cinnamyl-alcohol dehydrogenase (LOC100273263), Zea mays

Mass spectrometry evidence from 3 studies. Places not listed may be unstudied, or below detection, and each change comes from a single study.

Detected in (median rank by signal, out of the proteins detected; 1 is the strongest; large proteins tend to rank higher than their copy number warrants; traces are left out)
• leaf [no. 180 of 1400 (2 studies, 120 to 250)]
• root [no. 670 of 3100 (2 studies, 590 to 760)]

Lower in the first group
• leaves of popcorn maize seedlings of the osmotic-sensitive inbred line 1877-3 | PEG osmotic stress vs control in sensitive line | 1.9-fold (n=3)
• roots of greenhouse-grown maize plants inoculated with Andropogon virginicus soil rhizobiota | live vs autoclaved Andropogon inoculum, both under ambient moisture | 1.8-fold (n=3)